Glycine N-acyltransferase (GLYAT), Bos taurus

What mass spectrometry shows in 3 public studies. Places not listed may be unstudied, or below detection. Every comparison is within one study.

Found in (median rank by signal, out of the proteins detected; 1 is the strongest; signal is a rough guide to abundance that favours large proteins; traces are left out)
kidney [#140 of 5200 (1 study)]
liver [#72 of 720 (1 study)]

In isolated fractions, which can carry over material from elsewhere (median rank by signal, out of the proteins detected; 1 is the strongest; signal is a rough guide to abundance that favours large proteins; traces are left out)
liver, membranes [#120 of 1000 (1 study)]